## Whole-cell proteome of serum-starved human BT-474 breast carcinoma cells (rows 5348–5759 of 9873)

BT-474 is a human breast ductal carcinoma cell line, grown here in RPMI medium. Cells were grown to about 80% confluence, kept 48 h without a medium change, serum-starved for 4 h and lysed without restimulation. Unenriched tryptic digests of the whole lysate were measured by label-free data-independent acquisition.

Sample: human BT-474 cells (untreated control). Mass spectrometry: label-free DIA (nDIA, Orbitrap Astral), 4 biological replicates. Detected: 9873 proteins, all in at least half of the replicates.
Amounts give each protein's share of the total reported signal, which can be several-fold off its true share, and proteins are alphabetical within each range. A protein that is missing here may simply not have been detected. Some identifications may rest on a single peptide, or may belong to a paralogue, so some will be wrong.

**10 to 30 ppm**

| Symbol | Protein id |
| --- | --- |
| ABHD5 | Q8WTS1 |
| ABL1 | P00519 |
| ACAD10 | Q6JQN1 |
| ACBD7 | Q8N6N7 |
| ACYP2 | P14621 |
| ADPRM | Q3LIE5 |
| AFAP1 | Q8N556 |
| AIFM2 | Q9BRQ8 |
| ALKBH4 | Q9NXW9 |
| ALKBH6 | Q3KRA9 |
| ANKRD27 | Q96NW4 |
| ANKRD40 | Q6AI12 |
| ANKRD52 | Q8NB46 |
| ANO6 | Q4KMQ2 |
| ANXA9 | O76027 |
| APAF1 | O14727 |
| APBB1IP | Q7Z5R6 |
| ARFRP1 | Q13795 |
| ARHGEF11 | O15085 |
| ARHGEF40 | Q8TER5 |
| ARID4B | Q4LE39 |
| ARMC9 | Q7Z3E5 |
| ATE1 | O95260 |
| ATF6B | Q99941 |
| ATRN | O75882 |
| B3GALT6 | Q96L58 |
| B4GALT3 | O60512 |
| B4GAT1 | O43505 |
| BLOC1S4 | Q9NUP1 |
| BOLA3 | Q53S33 |
| BPGM | P07738 |
| BRAP | Q7Z569 |
| BRD2 | P25440 |
| BRD9 | Q9H8M2 |
| BSCL2 | Q96G97 |
| C1orf122 | Q6ZSJ8 |
| C1orf226 | A1L170 |
| CARNMT1 | Q8N4J0 |
| CASP2 | P42575 |
| CASTOR2 | A6NHX0 |
| CBY2 | Q8NA61 |
| CCDC127 | Q96BQ5 |
| CCDC59 | Q9P031 |
| CCND1 | P24385 |
| CCNH | P51946 |
| CCNT1 | O60563 |
| CCNY | Q8ND76 |
| CDK8 | P49336 |
| CELSR1 | Q9NYQ6 |
| CENPM | Q9NSP4 |
| CEP170B | Q9Y4F5 |
| CEP250 | Q9BV73 |
| CEP290 | O15078 |
| CEP43 | O95684 |
| CEP44 | Q9C0F1 |
| CEP76 | Q8TAP6 |
| CHD2 | O14647 |
| CHID1 | Q9BWS9 |
| CHM | P24386 |
| CHPF2 | Q9P2E5 |
| CIAO3 | Q9H6Q4 |
| CKAP2L | Q8IYA6 |
| CLCN3 | P51790 |
| CLDND1 | Q9NY35 |
| CMTM8 | Q8IZV2 |
| CMTR2 | Q8IYT2 |
| CNOT8 | Q9UFF9 |
| COBLL1 | Q53SF7 |
| COPRS | Q9NQ92 |
| CORO2A | Q92828 |
| COX18 | Q8N8Q8 |
| CPVL | Q9H3G5 |
| CROCC | Q5TZA2 |
| CTDSP1 | Q9GZU7 |
| CTH | P32929 |
| CTSH | P09668 |
| CUEDC1 | Q9NWM3 |
| CUEDC2 | Q9H467 |
| CYB561D2 | O14569 |
| CYP1B1 | Q16678 |
| DALRD3 | Q5D0E6 |
| DCAF5 | Q96JK2 |
| DCLRE1A | Q6PJP8 |
| DCP1B | Q8IZD4 |
| DDA1 | Q9BW61 |
| DEGS2 | Q6QHC5 |
| DIAPH3 | Q9NSV4 |
| DNA2 | P51530 |
| DNMBP | Q6XZF7 |
| DOCK5 | Q9H7D0 |
| DPAGT1 | Q9H3H5 |
| DSN1 | Q9H410 |
| DYRK1A | Q13627 |
| EAPP | Q56P03 |
| EEF1AKMT4 | P0DPD7 |
| ELAVL4 | P26378 |
| ENOSF1 | Q7L5Y1 |
| ENTPD6 | O75354 |
| EOGT | Q5NDL2 |
| ERBB3 | P21860 |
| ERCC1 | P07992 |
| ERCC6L | Q2NKX8 |
| ERVK3-1 | B3KNS4 |
| ESR1 | P03372 |
| ESRRA | P11474 |
| ETV6 | P41212 |
| EXT2 | Q93063 |
| FAAH | O00519 |
| FAM111B | Q6SJ93 |
| FAM133B | Q5BKY9 |
| FAM168A | Q92567 |
| FAM234A | Q9H0X4 |
| FAM83D | Q9H4H8 |
| FARP2 | O94887 |
| FAT1 | Q14517 |
| FBXL6 | Q8N531 |
| FBXO30 | Q8TB52 |
| FIRRM | Q9NSG2 |
| FKBP14 | Q9NWM8 |
| FN1 | P02751 |
| FNDC3A | Q9Y2H6 |
| FOXP1 | Q9H334 |
| GALNS | P34059 |
| GCFC2 | P16383 |
| GEMIN6 | Q8WXD5 |
| GEN1 | Q17RS7 |
| GFOD2 | Q3B7J2 |
| GLT8D1 | Q68CQ7 |
| GNB1L | Q9BYB4 |
| GOLM1 | Q8NBJ4 |
| GOLPH3L | Q9H4A5 |
| GON4L | Q3T8J9 |
| HAUS6 | Q7Z4H7 |
| HAUS8 | Q9BT25 |
| HDAC5 | Q9UQL6 |
| HEATR5A | Q86XA9 |
| HES1 | Q14469 |
| HIGD2A | Q9BW72 |
| HLCS | P50747 |
| HOOK2 | Q96ED9 |
| HOXC8 | P31273 |
| HUS1 | O60921 |
| IGFBP4 | P22692 |
| INO80 | Q9ULG1 |
| INTS15 | Q96N11 |
| IPO13 | O94829 |
| IQSEC1 | Q6DN90 |
| IQSEC2 | Q5JU85 |
| IRF2 | P14316 |
| ISCA1 | Q9BUE6 |
| ITFG1 | Q8TB96 |
| KDM4B | O94953 |
| KDM5C | P41229 |
| KDM6A | O15550 |
| KIF14 | Q15058 |
| KIF20B | Q96Q89 |
| KIFAP3 | Q92845 |
| KIN | O60870 |
| KLRG2 | A4D1S0 |
| KRIT1 | O00522 |
| L1RE1 | Q9UN81 |
| LAGE3 | Q14657 |
| LAMA5 | O15230 |
| LDB1 | Q86U70 |
| LENG1 | Q96BZ8 |
| LIMCH1 | Q9UPQ0 |
| LIN54 | Q6MZP7 |
| LIN9 | Q5TKA1 |
| LIPK | Q5VXJ0 |
| LPGAT1 | Q92604 |
| LRCH4 | O75427 |
| LRIF1 | Q5T3J3 |
| LRRC58 | Q96CX6 |
| LZTS2 | Q9BRK4 |
| MAB21L4 | Q08AI8 |
| MACC1 | Q6ZN28 |
| MACIR | Q96GV9 |
| MAP2K6 | P52564 |
| MAP2K7 | O14733 |
| MAP3K4 | Q9Y6R4 |
| MAP7 | Q14244 |
| MAPT | P10636 |
| MARK1 | Q9P0L2 |
| MED10 | Q9BTT4 |
| MED22 | Q15528 |
| MED31 | Q9Y3C7 |
| MED6 | O75586 |
| MEST | Q5EB52 |
| MFSD6 | Q6ZSS7 |
| MGRN1 | O60291 |
| MICALL1 | Q8N3F8 |
| MICALL2 | Q8IY33 |
| MKLN1 | Q9UL63 |
| MMAA | Q8IVH4 |
| MMP24OS | A0A0U1RRL7 |
| MMS22L | Q6ZRQ5 |
| MPLKIP | Q8TAP9 |
| MRPL52 | Q86TS9 |
| MRPL54 | Q6P161 |
| MSI1 | O43347 |
| MSL2 | Q9HCI7 |
| MSMO1 | Q15800 |
| MTG1 | Q9BT17 |
| MTG2 | Q9H4K7 |
| MTIF3 | Q9H2K0 |
| MTO1 | Q9Y2Z2 |
| MXRA5 | Q9NR99 |
| MYO10 | Q9HD67 |
| MYO9B | Q13459 |
| NAAA | Q02083 |
| NAB1 | Q13506 |
| NARF | Q9UHQ1 |
| NBEA | Q8NFP9 |
| NCAPH2 | Q6IBW4 |
| NCOA3 | Q9Y6Q9 |
| NDST1 | P52848 |
| NDUFAF6 | Q330K2 |
| NDUFB7 | P17568 |
| NEMP1 | O14524 |
| NEO1 | Q92859 |
| NF2 | P35240 |
| NFRKB | Q6P4R8 |
| NFYA | P23511 |
| NGRN | Q9NPE2 |
| NKTR | P30414 |
| NME4 | O00746 |
| NOS1AP | O75052 |
| NSD3 | Q9BZ95 |
| NSL1 | Q96IY1 |
| NT5C1A | Q9BXI3 |
| NUDT15 | Q9NV35 |
| NXT1 | Q9UKK6 |
| NYNRIN | Q9P2P1 |
| OMA1 | Q96E52 |
| OTUD4 | Q01804 |
| OTUD7B | Q6GQQ9 |
| OXNAD1 | Q96HP4 |
| PANK1 | Q8TE04 |
| PBX2 | P40425 |
| PCGF2 | P35227 |
| PCMTD1 | Q96MG8 |
| PDZD11 | Q5EBL8 |
| PGAP2 | Q9UHJ9 |
| PGK2 | P07205 |
| PHAF1 | Q9BSU1 |
| PHKA1 | P46020 |
| PI4K2B | Q8TCG2 |
| PI4KB | Q9UBF8 |
| PIK3R1 | P27986 |
| PLCD3 | Q8N3E9 |
| PLEKHA8P1 | O95397 |
| POLG | P54098 |
| POLR2M | P0CAP2 |
| POLR3D | P05423 |
| POLR3F | Q9H1D9 |
| POTEF | A5A3E0 |
| PPP1R11 | O60927 |
| PPP1R3D | O95685 |
| PPP2CB | P62714 |
| PRAG1 | Q86YV5 |
| PREPL | Q4J6C6 |
| PRKD1 | Q15139 |
| PRKD3 | O94806 |
| PRODH | O43272 |
| PRPF40B | Q6NWY9 |
| PTDSS2 | Q9BVG9 |
| PTPRJ | Q12913 |
| PTX3 | P26022 |
| PURG | Q9UJV8 |
| RABGAP1L | Q5R372 |
| RAC3 | P60763 |
| RAD51AP1 | Q96B01 |
| RAD51C | O43502 |
| RAP2C | Q9Y3L5 |
| RBIS | Q8N0T1 |
| RBM23 | Q86U06 |
| RBM6 | P78332 |
| RBMXL1 | Q96E39 |
| RCCD1 | A6NED2 |
| RFK | Q969G6 |
| RGS4 | P49798 |
| RIC8B | Q9NVN3 |
| RICTOR | Q6R327 |
| RIOK1 | Q9BRS2 |
| RMND5A | Q9H871 |
| RNF123 | Q5XPI4 |
| RNF169 | Q8NCN4 |
| RNF220 | Q5VTB9 |
| ROMO1 | P60602 |
| RP9 | Q8TA86 |
| RPS6KA2 | Q15349 |
| RSBN1L | Q6PCB5 |
| SARG | Q9BW04 |
| SCD5 | Q86SK9 |
| SCO2 | O43819 |
| SDHAF4 | Q5VUM1 |
| SDHD | O14521 |
| SEC14L2 | O76054 |
| SECISBP2 | Q96T21 |
| SELENOF | O60613 |
| SELENOO | Q9BVL4 |
| SELENOS | Q9BQE4 |
| SERPINA3 | P01011 |
| SERPINI1 | Q99574 |
| SETMAR | Q53H47 |
| SHKBP1 | Q8TBC3 |
| SHPRH | Q149N8 |
| SHROOM2 | Q13796 |
| SIL1 | Q9H173 |
| SIRT1 | Q96EB6 |
| SKP2 | Q13309 |
| SLBP | Q14493 |
| SLC25A21 | Q9BQT8 |
| SLC25A23 | Q9BV35 |
| SLC25A44 | Q96H78 |
| SLC30A1 | Q9Y6M5 |
| SLC35E1 | Q96K37 |
| SLC35F6 | Q8N357 |
| SLC37A4 | O43826 |
| SLC39A14 | Q15043 |
| SLC39A6 | Q13433 |
| SLC5A6 | Q9Y289 |
| SLC7A2 | P52569 |
| SLMAP | Q14BN4 |
| SMAD5 | Q99717 |
| SMG5 | Q9UPR3 |
| SMG6 | Q86US8 |
| SNIP1 | Q8TAD8 |
| SNX24 | Q9Y343 |
| SP110 | Q9HB58 |
| SPATS2 | Q86XZ4 |
| SPINDOC | Q9BUA3 |
| SRFBP1 | Q8NEF9 |
| SRGAP2 | O75044 |
| SRXN1 | Q9BYN0 |
| SSBP3 | Q9BWW4 |
| SSNA1 | O43805 |
| STARD3NL | O95772 |
| STEEP1 | Q9H5V9 |
| STK10 | O94804 |
| STK38L | Q9Y2H1 |
| SUMF1 | Q8NBK3 |
| SVBP | Q8N300 |
| SYT7 | O43581 |
| TAF10 | Q12962 |
| TAF4 | O00268 |
| TAF5 | Q15542 |
| TAF7 | Q15545 |
| TAF9B | Q9HBM6 |
| TAOK2 | Q9UL54 |
| TARBP2 | Q15633 |
| TASOR2 | Q5VWN6 |
| TBC1D2 | Q9BYX2 |
| TBC1D20 | Q96BZ9 |
| TBC1D22B | Q9NU19 |
| TCF20 | Q9UGU0 |
| TDRKH | Q9Y2W6 |
| TEAD3 | Q99594 |
| TEP1 | Q99973 |
| TESMIN | Q9Y4I5 |
| THBS1 | P07996 |
| TMEM115 | Q12893 |
| TMEM120A | Q9BXJ8 |
| TMEM209 | Q96SK2 |
| TMEM86A | Q8N2M4 |
| TMEM87B | Q96K49 |
| TMUB1 | Q9BVT8 |
| TNFAIP3 | P21580 |
| TOB1 | P50616 |
| TOP3B | O95985 |
| TOPBP1 | Q92547 |
| TOR3A | Q9H497 |
| TPRN | Q4KMQ1 |
| TRAFD1 | O14545 |
| TRAPPC13 | A5PLN9 |
| TRIL | Q7L0X0 |
| TRIM59 | Q8IWR1 |
| TRMT61B | Q9BVS5 |
| TSEN54 | Q7Z6J9 |
| TSPAN9 | O75954 |
| TSR3 | Q9UJK0 |
| TTC39A | Q5SRH9 |
| TUSC2 | O75896 |
| TWNK | Q96RR1 |
| UACA | Q9BZF9 |
| UBE2B | P63146 |
| UBL7 | Q96S82 |
| UBR3 | Q6ZT12 |
| UNC13A | Q9UPW8 |
| UQCR11 | O14957 |
| USF1 | P22415 |
| USP32 | Q8NFA0 |
| VAMP4 | O75379 |
| VDR | P11473 |
| VPS72 | Q15906 |
| WDFY3 | Q8IZQ1 |
| WDR76 | Q9H967 |
| WDR81 | Q562E7 |
| WDR91 | A4D1P6 |
| XYLB | O75191 |
| ZC3H8 | Q8N5P1 |
| ZDHHC6 | Q9H6R6 |
| ZFHX3 | Q15911 |
| ZFYVE16 | Q7Z3T8 |
| ZKSCAN1 | P17029 |
| ZNF143 | P52747 |
| ZNF292 | O60281 |
| ZNF384 | Q8TF68 |
| ZNF593 | O00488 |
| ZNF768 | Q9H5H4 |
| ZNF800 | Q2TB10 |
| ZYG11B | Q9C0D3 |